## Meis2 (Meis homeobox 2) in Rattus norvegicus

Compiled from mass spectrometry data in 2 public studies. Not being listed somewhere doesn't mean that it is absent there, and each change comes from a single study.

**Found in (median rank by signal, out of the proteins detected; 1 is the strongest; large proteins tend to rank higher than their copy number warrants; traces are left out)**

* glomerulus: #2500 of 6200 (1 study)

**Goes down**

* 3D spheroid culture vs 2D monolayer culture — primary cells from DMBA-induced mammary tumours of female Wistar rats, expanded in culture — 1.5x (n=5)

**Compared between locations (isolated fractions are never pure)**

* tubules vs glomeruli, after ex vivo perifusion — Rattus norvegicus — 7.9x lower (n=3)